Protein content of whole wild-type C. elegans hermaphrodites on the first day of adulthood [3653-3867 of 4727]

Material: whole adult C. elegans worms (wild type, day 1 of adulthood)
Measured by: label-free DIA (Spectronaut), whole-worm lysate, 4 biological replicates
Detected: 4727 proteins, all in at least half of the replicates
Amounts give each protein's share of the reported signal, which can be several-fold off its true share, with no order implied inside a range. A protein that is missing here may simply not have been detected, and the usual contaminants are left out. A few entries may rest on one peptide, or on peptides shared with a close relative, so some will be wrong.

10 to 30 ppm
Amino Acid Transporter (aat-9); Arf-1 Guanine nucleotide Exchange Factor homolog (agef-1); Serine/threonine-protein kinase akt-1 (akt-1); Anillin-like protein 1 (ani-1); Probable histone chaperone asf-1-like protein (asfl-1); ASpartyl Protease (asp-8); BRO1 domain-containing protein BROX homolog (B0507.2); Neurexin-related protein bam-2 (bam-2); Endoprotease bli-4 (bli-4); Protein BUD31 homolog (bud-31); Transcription initiation factor IIF subunit alpha (C01F1.1); Uncharacterized protein (C15F1.1).
Endoplasmic reticulum-Golgi intermediate compartment protein 2 (C18B12.6); Fcf2 domain-containing protein (C18D11.3); MARVEL domain-containing protein (C18E9.9); Uncharacterized protein (C26B9.3); asparaginase (C27A7.5); MFS domain-containing protein (C27A7.6); BAAT/acyl-CoA thioester hydrolase protein (C31H5.6); TMV resistance protein N-like (C33C12.10); Glucose-methanol-choline oxidoreductase N-terminal domain-containing protein (C34C6.4); C3H1-type domain-containing protein (C34D10.2); Saposin B-type domain-containing protein (C35C5.8); Glutamic acid-rich protein-like (C35E7.11).
T20D4.11-like domain-containing protein (C36C5.5); Uncharacterized protein (C46A5.6); Luc7-like protein 3 (C50D2.8); 30S ribosomal protein S18 (C53H9.3); Neuropeptide-Like Protein (C54C8.12); RAP domain-containing protein (C54G4.9); DeHydrogenases, Short chain (C55A6.7); Anaphase-promoting complex subunit CDC26 (cdc-26); alcohol dehydrogenase (CELE_D2063.1); CC domain-containing protein (CELE_F08D12.3); CRIB domain-containing protein (CELE_F09F7.5); Ferritin (CELE_F09F7.6).
BEN domain-containing protein (CELE_F12F6.1); Protein transport protein sec16 (CELE_F13B9.1); DUF148 domain-containing protein (CELE_F14D7.7); Non-structural maintenance of chromosomes element 4 (CELE_F14H3.6); Chondroitin proteoglycan 4 domain-containing protein (CELE_F18A1.7); Snurportin-1 (CELE_F23F1.5); Pre-mRNA-processing factor 39 (CELE_F25B4.5); Protein lilliputian (CELE_F32D1.7); Divalent-cation tolerance protein CutA (CELE_F35G12.7); Thymosin beta (CELE_F36A2.12); Craniofacial development protein 1 (CELE_F39H11.1); EF-hand domain-containing protein (CELE_F43B10.1).
Glycine N-acyltransferase-like protein (CELE_F43H9.4); Sulfhydryl oxidase (CELE_F47B7.2); PHD-type domain-containing protein (CELE_F53H1.4); C2H2-type domain-containing protein (CELE_F54D8.6); Thymosin beta-4 (CELE_F55B12.10); BCAS3 WD40 domain-containing protein (CELE_F56C9.10); NUC153 domain-containing protein (CELE_F58B3.4); DeHydrogenases, Short chain (CELE_H04M03.3); Methyltransf_11 domain-containing protein (CELE_K04A8.1); Nucleoporin NUP35 (CELE_K04C2.3); DUF389 domain membrane protein (CELE_K06A5.2); T20D4.11-like domain-containing protein (CELE_K09H9.5).
Major facilitator superfamily (MFS) profile domain-containing protein (CELE_K11D9.3); FAD-dependent oxidoreductase domain-containing protein 1 (CELE_M04B2.4); Inositol polyphosphate-4-phosphatase (CELE_R01H10.7); Rad60/SUMO-like domain-containing protein (CELE_T04A8.8); Trimethylguanosine synthase (CELE_T08G11.4); Lipid scramblase CLPTM1L (CELE_T13H5.8); RING-type domain-containing protein (CELE_T20F5.6); Hepatocellular carcinoma-associated antigen 59 (CELE_T23G11.4); Triokinase/FMN cyclase (CELE_W02H5.8); Transmembrane protein (CELE_W05F2.3); E3 ubiquitin-protein ligase (CELE_Y105E8A.14); DH domain-containing protein (CELE_Y105E8A.25).
Proton-coupled zinc antiporter SLC30A5 (CELE_Y105E8A.3); 5'-nucleotidase (CELE_Y10G11A.1); Helicase sen1 (CELE_Y111B2A.3); ATP synthase mitochondrial F1 complex assembly factor 2 (CELE_Y116A8C.27); PSP proline-rich domain-containing protein (CELE_Y34D9A.7); 5-oxoprolinase (CELE_Y38F2AR.12); CUB_2 domain-containing protein (CELE_Y46D2A.2); DNA topoisomerase (CELE_Y48C3A.14); PB1 domain-containing protein (CELE_Y50D4B.1); ADF-H domain-containing protein (CELE_Y50D7A.10); maleylacetoacetate isomerase (CELE_Y53G8B.1); Activating signal cointegrator 1 complex subunit 3 (CELE_Y54E2A.4).
DOMON domain-containing protein (CELE_Y57G11A.4); ArgoN domain-containing protein (CELE_Y66D12A.19); Coiled-coil domain-containing protein 51 (CELE_ZC477.3); Phage tail protein (CELE_ZK1127.13); BOS complex subunit TMEM147 (CELE_ZK418.5); Ovule protein (CELE_ZK856.16); Metallophos domain-containing protein (CELE_ZK856.5); tRNA (adenine(58)-N(1))-methyltransferase non-catalytic subunit TRM6 (CELE_ZK858.7); C-term of Hsp70-iNteracting protein (CHIP family) (chn-1); C-type LECtin (clec-223); C-type LECtin (clec-56); Cap-specific mRNA (nucleoside-2'-O-)-methyltransferase 1 (cmtr-1).
Metal transporter cnnm-1 (cnnm-1); Cuticle collagen 19 (col-19); CyPIN (Guanine aminohydrolase) homolog (cpin-1); COP9 signalosome complex subunit 3 (csn-3); COP9 signalosome complex subunit 4 (csn-4); G2/mitotic-specific cyclin-B1 (cyb-1); CYtochrome P450 family (cyp-25a2); CYtochrome P450 family (cyp-34a8); D-amino-acid oxidase (daao-1); Forkhead box protein O (daf-16); DIS3-like exonuclease 2 (disl-2); DNaJ domain (Prokaryotic heat shock protein) (dnj-15).
Dipeptidyl peptidase family member 2 (dpf-2); Dysbindin protein homolog (dsbn-1); EH (Eps-15-homology) domain Binding Protein family (ehbp-1); Endoplasmic reticulum oxidoreductin-1 (ero-1); Yeast ERV (ER to Golgi transport Vesicle protein) homolog (erv-46); EXOSome (Multiexonuclease complex) component (exos-9); Periodic tryptophan protein 2 homolog (F55F8.3); Delta(5) fatty acid desaturase fat-4 (fat-4); F-box A protein (fbxa-65); Acyl-coenzyme A diphosphatase FITM2 (fitm-2); TLC domain-containing protein fld-1 (fld-1); FMRFamide-like neuropeptides 24 (flp-24).
Alpha-(1,3)-fucosyltransferase fut-3 (fut-3); WD repeat-containing protein fzy-1 (fzy-1); Probable aldehyde oxidase gad-3 (gad-3); Putative glucosylceramidase 3 (gba-3); Probable geranylgeranyl transferase type-2 subunit beta (ggtb-1); ATP-dependent RNA helicase glh-2 (glh-2); Glutamate Receptor Level Decreased (grld-1); HoloCentric chromosome binding Protein (hcp-1); HoloCentric chromosome binding Protein (hcp-2); Histone deacetylase (hda-10); HECT and RCC domain E3 ubiquitin ligase (herc-1); CCA tRNA nucleotidyltransferase 1, mitochondrial (hpo-31).
Him-Three Paralog (htp-3); Isoleucyl Amino-acyl tRNA Synthetase (iars-2); Ig-like and fibronectin type-III domain-containing protein 2 (igdb-2); Innexin-3 (inx-3); Serine/threonine-protein kinase/endoribonuclease ire-1 (ire-1); Infection Response protein (irg-4); Inositol 1,4,5-trisphosphate receptor itr-1 (itr-1); Casein kinase I isoform delta (kin-20); Kinesin-like protein (klp-18); LSM Sm-like protein (lsm-1); ATPase inhibitor mai-1, mitochondrial (mai-1); alpha-1,2-Mannosidase (mans-1).
Ankyrin repeat and KH domain-containing protein mask-1 (mask-1); Protein mel-28 (mel-28); Histone-lysine N-methyltransferase met-2 (met-2); Zinc finger protein mex-5 (mex-5); Mitochondrial scaffolding protein 1 (mics-1); Molybdopterin synthase sulfur carrier subunit (moc-6); Mitogen-activated protein kinase mpk-1 (mpk-1); Serine/threonine-protein kinase mrck-1 (mrck-1); Multidrug resistance protein mrp-7 (mrp-7); Mitochondrial Ribosomal Protein, Small (mrps-18b); Mitochondrial sorting homolog (mspn-1); Metallothionein-1 (mtl-1).
N-acyl-phosphatidylethanolamine-hydrolyzing phospholipase D 2 (nape-2); Zinc metalloproteinase nas-9 (nas-9); N-terminal AceTyltransferase B (NatB) complex, catalytic subunit, homolog (natb-1); Nuclear hormone receptor family member nhr-49 (nhr-49); Nuclear Pore complex Protein (npp-2); 5-cytosine rRNA methyltransferase nsun-4 (nsun-4); 26S rRNA (cytosine-C(5))-methyltransferase nsun-5 (nsun-5); Neuronal SYmmetry (nsy-4); Protein nud-2 (nud-2); O-ACyltransferase homolog (oac-20); Torsin-like protein (ooc-5); Partitioning defective protein 6 (par-6).
PHAryngeal gland Toxin-related (phat-2); PIX (PAK (p21-activated kinase) Interacting eXchange factor) homolog (pix-1); Mitogen-activated protein kinase pmk-1 (pmk-1); PON (Paraoxonase) and MEC-6 Like (poml-4); Serine/threonine-protein phosphatase 4 regulatory subunit 1 (ppfr-1); Serine/threonine-protein phosphatase 4 regulatory subunit ppfr-4 (ppfr-4); PRotein arginine MethylTransferase (prmt-6); Pre-rRNA-processing protein pro-1 (pro-1); Putative tRNA (cytidine(32)/guanosine(34)-2'-O)-methyltransferase (R74.7); ribonuclease H (rnh-1.0); Probable DNA-directed RNA polymerase II subunit RPB11 (rpb-11); DNA-directed RNA polymerase II subunit rpb-9 (rpb-9).
R-Seven Binding Protein (R7BP) homolog (rsbp-1); ENTH domain-containing protein (rsd-3); RNA-splicing ligase RtcB homolog (rtcb-1); Piwi-like protein (sago-1); Deoxynucleoside triphosphate triphosphohydrolase sahd-1 (sahd-1); Single-stranded DNA-binding protein homolog sam-10 (sam-10); Cohesin subunit scc-3 (scc-3); Sideroflexin-5 (sfxn-5); Systemic RNA interference defective protein 5 (sid-5); SMN (Survival of motor neuron) protein Interactor (smi-1); SWI/SNF-related matrix-associated actin-dependent regulator of chromatin subfamily A containing DEAD/H box 1 homolog (smrd-1); Smu-1 suppressor of mec-8 and unc-52 protein (smu-1).
SeQueSTosome related (sqst-2); Sperm Specific family, class P (ssp-37); Zinc finger CCCH domain-containing protein 14 (sut-2); SWI/SNF nucleosome remodeling complex component (swsn-9); Uncharacterized protein T19C3.4 (T19C3.4); Uncharacterized protein T19C3.5 (T19C3.5); Temporal Asymmetry between Division of Sister cells (tads-1); BPTI/Kunitz inhibitor domain-containing protein (tag-290); Poly [ADP-ribose] polymerase tankyrase (tank-1); TGF-beta-activated kinase 1 and MAP3K7-binding protein 1 (tap-1); Transducer of Cdc42-dependent actin assembly protein 1 homolog (toca-1); TransThyretin-Related family domain (ttr-49).
E3 ubiquitin-protein ligase ubr-1 (ubr-1); Ubiquitin-like protease 2 (ulp-2); Syntaxin-1A homolog (unc-64); U6 snRNA-specific terminal uridylyltransferase (usip-1); Wings apart-like protein homolog 1 (wapl-1); XPD (Xeroderma Pigmentosum complementation group D) related (xpd-1); NAD(P)H-hydrate epimerase (Y18D10A.3); Probable RNA 3'-terminal phosphate cyclase-like protein (ZK1127.5); GILT-like protein ZK669.3 (ZK669.3); Brix domain-containing protein ZK795.3 (ZK795.3); Protein zwilch homolog (zwl-1).